# Chlorocebus sabaeus MTA3, Metastasis associated 1 family member 3 [A0A0D9RJN1]

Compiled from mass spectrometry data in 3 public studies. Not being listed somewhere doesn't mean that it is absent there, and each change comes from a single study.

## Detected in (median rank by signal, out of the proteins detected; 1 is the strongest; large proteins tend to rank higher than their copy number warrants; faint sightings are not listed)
- Vero E6 cells (Chlorocebus sabaeus with Severe acute respiratory syndrome coronavirus 2)	rank 2600 of 5300 (2 studies, 2300 to 3000)
- Vero E6 cells	rank 3000 of 6100 (1 study)
- COS-7 cells	rank 3700 of 7900 (1 study)